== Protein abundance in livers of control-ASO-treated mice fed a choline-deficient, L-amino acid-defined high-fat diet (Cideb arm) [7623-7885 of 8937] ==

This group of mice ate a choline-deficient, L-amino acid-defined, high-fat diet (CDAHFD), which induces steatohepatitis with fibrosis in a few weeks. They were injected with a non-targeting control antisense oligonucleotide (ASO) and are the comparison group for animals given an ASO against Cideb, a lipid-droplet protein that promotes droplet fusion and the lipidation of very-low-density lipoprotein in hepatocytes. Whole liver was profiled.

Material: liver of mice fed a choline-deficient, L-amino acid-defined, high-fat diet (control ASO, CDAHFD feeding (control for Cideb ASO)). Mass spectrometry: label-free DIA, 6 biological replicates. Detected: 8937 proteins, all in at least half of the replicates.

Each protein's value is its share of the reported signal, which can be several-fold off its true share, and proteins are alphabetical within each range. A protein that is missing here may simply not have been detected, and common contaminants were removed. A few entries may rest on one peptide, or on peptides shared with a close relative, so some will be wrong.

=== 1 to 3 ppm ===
Protein AAR2 homolog (Aar2) [Q9D2V5]; ATP-binding cassette sub-family C member 4 (Abcc4) [E9Q236]; Protein ABHD13 (Abhd13) [Q80UX8]; ABI family member 3 binding protein (Abi3bp) [A0A338P6S8]; Ankyrin repeat and BTB/POZ domain-containing protein 2 (Abtb2) [Q7TQI7]; Adenylate cyclase type 6 (Adcy6) [Q01341]; Adipose-secreted signaling protein (Adissp) [Q9D1K7]; Adipocyte enhancer-binding protein 1 (Aebp1) [Q640N1]; Actin filament-associated protein 1 (Afap1) [Q80YS6]; Transcription factor Gibbin (Ahdc1) [Q6PAL7]; Alpha-hemoglobin-stabilizing protein (Ahsp) [Q9CY02]; A kinase (PRKA) anchor protein 11 (Akap11) [E9Q777]; Albumin superfamily member 1 (Albfm1) [F8VQ07]; Aly/REF export factor 2 (Alyref2) [Q9JJW6]; Ankyrin repeat domain-containing protein 54 (Ankrd54) [Q91WK7]; Ankyrin repeat and SAM domain-containing protein 4B (Anks4b) [Q8K3X6]; Acyloxyacyl hydrolase (Aoah) [O35298]; Adenomatous polyposis coli protein (Apc) [Q61315]; Aquaporin-11 (Aqp11) [Q8BHH1]; Rho GTPase-activating protein 32 (Arhgap32) [Q811P8]; ATP synthase F(0) complex subunit C2, mitochondrial (Atp5mc2/Atp5mc1/Atp5mc3) [P56383]; Serine/threonine-protein kinase ATR (Atr) [Q9JKK8]; 5-azacytidine-induced protein 2 (Azi2) [Q9QYP6]; Bromodomain adjacent to zinc finger domain protein 2A (Baz2a) [Q91YE5]; Bcl-2-like protein 11 (Bcl2l11) [O54918]; Class E basic helix-loop-helix protein 41 (Bhlhe41/Bhlhe40) [Q99PV5]; Polycomb complex protein BMI-1 (Bmi1) [P25916]; Bone morphogenetic protein receptor type-2 (Bmpr2) [O35607]; BTB/POZ domain-containing protein 9 (Btbd9) [Q8C726].
Calcium-dependent secretion activator 2 (Cadps2) [Q8BYR5]; Caspase recruitment domain-containing protein 9 (Card9) [A2AIV8]; E3 SUMO-protein ligase CBX4 (Cbx4) [O55187]; Coiled-coil domain-containing protein 141 (Ccdc141) [E9Q8Q6]; OX-2 membrane glycoprotein (Cd200) [O54901]; Dual specificity protein phosphatase CDC14B (Cdc14b) [Q6PFY9]; Cyclin-dependent kinase 8 (Cdk8/Cdk19) [Q8R3L8]; Centrosomal protein of 85 kDa (Cep85) [Q8BMK0]; Centrosomal protein of 97 kDa (Cep97) [Q9CZ62]; E3 ubiquitin-protein ligase CHFR (Chfr) [Q810L3]; Chitinase-3-like protein 1 (Chi3l1) [Q61362]; Carbohydrate sulfotransferase 14 (Chst14) [Q80V53]; Carbohydrate sulfotransferase 15 (Chst15) [Q91XQ5]; Cytosolic iron-sulfur assembly component 2B (Ciao2b) [Q9D187]; Corepressor interacting with RBPJ 1 (Cir1) [Q9DA19]; C-type lectin domain family 6 member A (Clec6a) [Q9JKF4]; Metal transporter CNNM2 (Cnnm2) [Q3TWN3]; Protein crumbs homolog 3 (Crb3) [Q8QZT4]; Cytokine receptor-like factor 2 (Crlf2) [Q8CII9]; CREB-regulated transcription coactivator 1 (Crtc1) [Q68ED7]; Beta-crystallin B3 (Crybb3) [Q9JJU9]; Chondroitin sulfate N-acetylgalactosaminyltransferase 2 (Csgalnact2) [Q8C1F4]; Cystatin E/M (Cst6) [Q9D1B1]; Cullin-7 (Cul7) [Q8VE73]; D site-binding protein (Dbp) [Q60925]; DENN domain-containing protein 3 (Dennd3) [A2RT67]; DENN domain-containing protein 5A (Dennd5a) [Q6PAL8]; Protein DOP1A (Dop1a) [Q8BL99]; Dual serine/threonine and tyrosine protein kinase (Dstyk) [Q6XUX1].
Segment polarity protein dishevelled homolog DVL-3 (Dvl3) [Q61062]; ELL-associated factor 1 (Eaf1) [Q9D4C5]; Erythroid differentiation-related factor 1 (Edrf1) [Q6GQV7]; Histone-lysine N-methyltransferase EHMT1 (Ehmt1) [Q5DW34]; Zinc phosphodiesterase ELAC protein 1 (Elac1) [Q8VEB6]; Ephrin type-A receptor 1 (Epha1) [Q60750]; DNA excision repair protein ERCC-1 (Ercc1) [P07903]; DNA excision repair protein ERCC-6-like (Ercc6l) [Q8BHK9]; Exocyst complex component 3-like protein (Exoc3l1) [Q8BI71]; Protein FAM135A (Fam135a) [Q6NS59]; Probable fibrosin-1 (Fbrs) [Q8R089]; Peptidyl-prolyl cis-trans isomerase FKBP7 (Fkbp7) [O54998]; Hepatocyte nuclear factor 3-beta (Foxa2) [P35583]; Forkhead box protein P4 (Foxp4) [Q9DBY0]; Fibroblast growth factor receptor substrate 2 (Frs2) [Q8C180]; Follistatin-related protein 1 (Fstl1) [Q62356]; GA-binding protein subunit beta-1 (Gabpb1) [Q00420]; Growth arrest-specific protein 7 (Gas7) [Q60780]; GTP-binding protein GEM (Gem) [P55041]; Glucose-induced degradation protein 4 homolog (Gid4) [Q9CPY6]; GTPase IMAP family member 3 (Gimap3/Gimap5) [Q99MI6]; Guanine nucleotide-binding protein G(i) subunit alpha-1 (Gnai1) [B2RSH2]; Guanine nucleotide-binding protein G(o) subunit alpha (Gnao1) [P18872]; General transcription factor II-I repeat domain-containing protein 1 (Gtf2ird1) [Q9JI57]; H1 histone family, member X (H1f10) [Q80ZM5]; HMG box-containing protein 1 (Hbp1) [Q8R316]; Histone deacetylase 7 (Hdac7) [Q8C2B3]; Hdc homolog, cell cycle regulator (Heca) [Q3V1N5]; Protein HEG homolog 1 (Heg1) [E9Q7X6].
BLOC-3 complex member HPS1 (Hps1) [O08983]; Immunoglobulin heavy variable 1-47 (Ighv1-47) [A0A075B5V8]; Immunoglobulin heavy variable 1-77 (Ighv1-77) [A0A0B4J1M0]; Immunoglobulin heavy variable 5-16 (Ighv5-16) [A0A075B5R0]; Immunoglobulin superfamily member 11 (Igsf11) [P0C673]; Inhibitor of nuclear factor kappa-B kinase-interacting protein (Ikbip) [Q9DBZ1]; Interleukin-10 receptor subunit beta (Il10rb) [Q61190]; Immunoglobulin-like domain-containing receptor 2 (Ildr2) [B5TVM2]; Inhibitor of growth protein 4 (Ing4) [Q8C0D7]; INO80 complex subunit C (Ino80c) [Q8BHA0]; Inositol polyphosphate multikinase (Ipmk) [Q7TT16]; Interleukin-1 receptor-associated kinase-like 2 (Irak2) [Q8CFA1]; Inositol-trisphosphate 3-kinase C (Itpkc) [Q7TS72]; Inositol 1,4,5-trisphosphate-gated calcium channel ITPR3 (Itpr3) [P70227]; Histone acetyltransferase KAT6A (Kat6a) [Q8BZ21]; Kelch repeat and BTB domain-containing protein 4 (Kbtbd4) [Q8R179]; Voltage-gated potassium channel subunit beta-2 (Kcnab2) [P62482]; Kin of IRRE-like protein 1 (Kirrel1) [Q80W68]; Kinesin light chain 3 (Klc3) [Q91W40]; Leucine-rich repeat-containing G-protein coupled receptor 4 (Lgr4) [A2ARI4]; LIM domain kinase 2 (Limk2) [O54785]; Protein lin-9 homolog (Lin9) [Q8C735]; Low-density lipoprotein receptor-related protein 4 (Lrp4) [Q8VI56]; Transforming growth factor beta activator LRRC32 (Lrrc32) [G3XA59]; Leucine-rich repeat-containing protein 58 (Lrrc58) [Q3UGP9]; U7 snRNA-associated Sm-like protein LSm10 (Lsm10) [Q8QZX5]; LysM and putative peptidoglycan-binding domain-containing protein 3 (Lysmd3) [Q99LE3]; Transcription factor MafF (Maff) [O54791]; Mediator of RNA polymerase II transcription subunit 11 (Med11) [Q9D8C6].
Mediator of RNA polymerase II transcription subunit 26 (Med26) [Q7TN02]; 12S rRNA N(4)-cytidine methyltransferase METTL15 (Mettl15) [Q9DCL4]; Protein N-lysine methyltransferase METTL21A (Mettl21A) [Q9CQL0]; Major facilitator superfamily domain-containing protein 9 (Mfsd9) [Q8C0T7]; Alpha-1,3-mannosyl-glycoprotein 4-beta-N-acetylglucosaminyltransferase B (Mgat4b) [Q812F8]; Mitochondrial dynamics protein MID49 (Mief2) [Q5NCS9]; E3 ubiquitin-protein ligase makorin-1 (Mkrn1) [Q9QXP6]; 72 kDa type IV collagenase (Mmp2) [P33434]; DNA mismatch repair protein Msh3 (Msh3) [P13705]; Neurobeachin like 1 (Nbeal1) [E9PYP2]; Condensin-2 complex subunit D3 (Ncapd3) [Q6ZQK0]; Condensin complex subunit 2 (Ncaph) [Q8C156]; NADH dehydrogenase [ubiquinone] 1 alpha subcomplex subunit 4-like 2 (Ndufa4l2) [Q4FZG9]; Endonuclease 8-like 1 (Neil1) [Q8K4Q6]; Serine/threonine-protein kinase Nek3 (Nek3) [Q9R0A5]; Nucleolus and neural progenitor protein (Nepro) [Q8R2U2]; Nexilin (Nexn) [Q7TPW1]; Nuclear factor of activated T-cells 5 (Nfat5) [Q9WV30]; RNA-binding protein Nova-2 (Nova2) [A0A1W2P872]; Nuclear receptor subfamily 1 group D member 2 (Nr1d2/Nr1d1) [Q60674]; Nuclear receptor subfamily 1 group I member 2 (Nr1i2) [O54915]; Neuropilin-2 (Nrp2) [O35375]; Neurotrimin (Ntm) [Q99PJ0]; Uridine diphosphate glucose pyrophosphatase NUDT22 (Nudt22) [Q9DD16]; Noelin (Olfm1) [O88998]; Oxysterol-binding protein-related protein 5 (Osbpl5) [Q9ER64]; Oncostatin-M-specific receptor subunit beta (Osmr) [O70458]; Ubiquitin thioesterase OTUB2 (Otub2) [Q9CQX0]; Putative monooxygenase p33MONOX (P33monox) [Q9DBN4].
Poly(rC)-binding protein 3 (Pcbp3) [P57722]; Programmed cell death protein 2-like (Pdcd2l) [Q8C5N5]; cGMP-inhibited 3',5'-cyclic phosphodiesterase 3A (Pde3a) [Q9Z0X4]; cGMP-specific 3',5'-cyclic phosphodiesterase (Pde5a) [Q8CG03]; Platelet-derived growth factor receptor alpha (Pdgfra) [P26618]; PDZ and LIM domain protein 3 (Pdlim3) [O70209]; E3 ubiquitin-protein ligase pellino homolog 1 (Peli1) [Q8C669]; E3 SUMO-protein ligase PIAS4 (Pias4) [Q9JM05]; E3 ubiquitin-protein ligase Praja-2 (Pja2) [Q80U04]; Phospholipase D2 (Pld2) [P97813]; Pleckstrin homology domain-containing family A member 8 (Plekha8) [Q80W71]; Pleckstrin homology domain-containing family G member 5 (Plekhg5) [Q66T02]; Pleckstrin homology domain-containing family M member 2 (Plekhm2) [Q80TQ5]; Procollagen-lysine,2-oxoglutarate 5-dioxygenase 2 (Plod2) [Q9R0B9]; DNA-directed RNA polymerases I, II, and III subunit RPABC5 (Polr2l) [P62876]; Protein phosphatase 1 regulatory subunit 16A (Ppp1r16a) [Q923M0]; Serine/threonine-protein phosphatase 2A 56 kDa regulatory subunit beta isoform (Ppp2r5b) [Q6PD28]; Proline-rich acidic protein 1 (Prap1) [Q80XD8]; PR domain zinc finger protein 10 (Prdm10) [Q3UTQ7]; DNA primase small subunit (Prim1) [P20664]; Protein kinase C eta type (Prkch) [P23298]; Protein arginine N-methyltransferase 6 (Prmt6) [Q6NZB1]; Pre-mRNA-processing factor 40 homolog B (Prpf40b) [Q80W14]; PH and SEC7 domain-containing protein 4 (Psd4) [Q8BLR5]; Prostate tumor-overexpressed gene 1 protein homolog (Ptov1/Med25) [Q91VU8]; UPF0561 protein C2orf68 homolog (Q149G0); Ras-related protein Rab-28 (Rab28) [Q99KL7]; Retinoic acid early-inducible protein 1-beta (Raet1b/Raet1e/Raet1c/…) [O08603]; Retinoic acid receptor responder (tazarotene induced) 1 (Rarres1) [F6ZIS7].
Ras GTPase-activating protein 4 (Rasa4) [Q6PFQ7]; RNA-binding protein 45 (Rbm45) [Q8BHN5]; Transcription factor RelB (Relb) [Q04863]; E3 ubiquitin-protein ligase rififylin (Rffl) [Q6ZQM0]; Ral guanine nucleotide dissociation stimulator-like 1 (Rgl1) [Q60695]; Rho-related GTP-binding protein RhoU (Rhou) [Q9EQT3]; Telomere-associated protein RIF1 (Rif1) [Q6PR54]; RILP-like protein 2 (Rilpl2) [Q99LE1]; Ras and Rab interactor 2 (Rin2) [Q9D684]; E3 ubiquitin-protein ligase RNF216 (Rnf216) [P58283]; E3 ubiquitin-protein ligase RNF4 (Rnf4) [Q9QZS2]; Aminopeptidase RNPEPL1 (Rnpepl1) [G5E872]; Inactive tyrosine-protein kinase transmembrane receptor ROR1 (Ror1) [Q9Z139]; Ribonuclease P protein subunit p21 (Rpp21) [Q8R040]; Selenoprotein M (Selenom) [Q8VHC3]; Histone-lysine N-methyltransferase SETDB2 (Setdb2) [Q8C267]; Vesicle transport protein SFT2B (Sft2d2) [Q8VD57]; Phosphatidylcholine:ceramide cholinephosphotransferase 1 (Sgms1) [Q8VCQ6]; SH3 domain-binding protein 5 (Sh3bp5) [Q9Z131]; Solute carrier family 12 member 6 (Slc12a6) [Q924N4]; Monocarboxylate transporter 4 (Slc16a3) [P57787]; Monocarboxylate transporter 2 (Slc16a7) [O70451]; Sodium-dependent phosphate transporter 1 (Slc20a1) [Q61609]; Solute carrier family 25 member 35 (Slc25a35) [Q5SWT3]; Mitoferrin-1 (Slc25a37) [Q920G8]; Calcium/manganese antiporter SLC30A10 (Slc30a10) [Q3UVU3]; Sodium- and chloride-dependent taurine transporter (Slc6a6) [O35316]; Sodium/calcium exchanger 1 (Slc8a1) [P70414]; Structural maintenance of chromosomes protein 6 (Smc6) [Q924W5].
Sorting nexin-16 (Snx16) [Q8C080]; SPATS2-like protein (Spats2l) [Q91WJ7]; Signal peptide peptidase-like 2B (Sppl2b) [Q3TD49]; Protein sprouty homolog 4 (Spry4) [Q9WTP2]; Sterol regulatory element-binding protein 1 (Srebf1) [Q9WTN3]; Protein phosphatase Slingshot homolog 1 (Ssh1) [Q76I79]; Suppressor of tumorigenicity 7 protein (St7) [Q99M96]; Double-stranded RNA-binding protein Staufen homolog 2 (Stau2) [Q8CJ67]; Stefin-2 (Stfa2) [P35174]; Serine/threonine-protein kinase 35 (Stk35) [Q80ZW0]; STAGA complex 65 subunit gamma (Supt7l) [Q9CZV5]; Rho GTPase-activating protein SYDE1 (Syde1) [Q9DBZ9]; Transforming acidic coiled-coil-containing protein 3 (Tacc3) [Q9JJ11]; Transcription initiation factor TFIID subunit 11 (Taf11) [Q99JX1]; Transcription initiation factor TFIID subunit 13 (Taf13) [P61216]; Serine/threonine-protein kinase TAO2 (Taok2) [Q6ZQ29]; Threonine aspartase 1 (Tasp1) [Q8R1G1]; TATA box-binding protein-like 1 (Tbpl1) [P62340]; Transforming growth factor beta regulator 1 (Tbrg1) [Q3UB74]; T-complex protein 11-like protein 1 (Tcp11l1) [Q8BTG3]; Teneurin-3 (Tenm3) [Q9WTS6]; Rho guanine nucleotide exchange factor TIAM2 (Tiam2) [Q6ZPF3]; TIR domain-containing adapter molecule 1 (Ticam1) [Q80UF7]; Tyrosine-protein kinase receptor Tie-1 (Tie1) [Q06806]; Toll/interleukin-1 receptor domain-containing adapter protein (Tirap) [Q99JY1]; TLC domain-containing protein 2 (Tlcd2) [Q8VC26]; TM2 domain-containing protein 3 (Tm2d3) [Q8BJ83]; Activated CDC42 kinase 1 (Tnk2) [O54967]; Trinucleotide repeat-containing gene 18 protein (Tnrc18) [Q80WC3].
E3 ubiquitin-protein ligase Topors (Topors) [Q80Z37]; Taperin (Tprn) [A2AI08]; Tripartite motif-containing protein 12A (Trim12a) [Q99PQ1]; Zinc finger protein RFP (Trim27) [Q62158]; Tripartite motif-containing 30D (Trim30d) [E9PWL0]; tRNA methyltransferase 10 homolog A (Trmt10a) [Q8C1Z8]; Transient receptor potential cation channel subfamily M member 7 (Trpm7) [Q923J1]; Tetraspanin-33 (Tspan33) [Q8R3S2]; Testis-specific Y-encoded-like protein 1 (Tspyl1) [O88852]; Transcription termination factor 1 (Ttf1) [Q62187]; Tubulin beta-4A chain (Tubb4a) [Q9D6F9]; Twinkle mtDNA helicase (Twnk) [Q8CIW5]; Ubiquitin-conjugating enzyme E2 S (Ube2s) [Q921J4]; Ubiquinol-cytochrome-c reductase complex assembly factor 3 (Uqcc3) [Q8K2T4]; Harmonin-binding protein USHBP1 (Ushbp1) [Q8R370]; Ubiquitin carboxyl-terminal hydrolase 45 (Usp45) [Q8K387]; WD repeat-containing protein 53 (Wdr53) [Q9DB94]; Xyloside xylosyltransferase 1 (Xxylt1) [Q3U4G3]; Yae1 domain containing 1 (Yae1d1) [Q9DAY6]; Protein YIPF1 (Yipf1) [Q91VU1]; Zinc finger and BTB domain-containing protein 1 (Zbtb1) [Q91VL9]; Zinc finger and BTB domain containing 16 (Zbtb16) [Q7TMN8]; Zinc finger and BTB domain containing 21 (Zbtb21) [E9Q3R9]; Zinc finger CCHC-type and RNA-binding motif-containing protein 1 (Zcrb1) [Q9CZ96]; Zinc finger X-chromosomal protein (Zfx) [P17012]; Zinc finger MYM-type protein 2 (Zmym2) [Q9CU65]; Zinc finger protein 428 (Znf428) [Q8C1M2]; Zinc finger protein 652 (Znf652) [Q5DU09]; Zinc finger and SCAN domain-containing protein 21 (Zscan21) [Q07231].
Protein zwilch homolog (Zwilch) [Q8R060].

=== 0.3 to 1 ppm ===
All-trans retinoic acid-induced differentiation factor (Atraid) [Q6PGD0].